At2g42770 (Expressed protein), Arabidopsis thaliana

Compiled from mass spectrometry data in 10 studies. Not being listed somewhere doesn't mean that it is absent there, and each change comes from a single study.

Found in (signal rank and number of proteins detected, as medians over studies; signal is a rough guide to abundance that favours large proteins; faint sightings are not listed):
rosette; #2000 of 4600 (2 studies, 1300 to 2600)
whole plant; #2700 of 7500 (2 studies, 2600 to 2800)
seedling; #2200 of 4100 (4 studies, 210 to 2600)
leaf; #2300 of 3400 (2 studies, 2000 to 2500)
seed; #5300 of 7800 (1 study)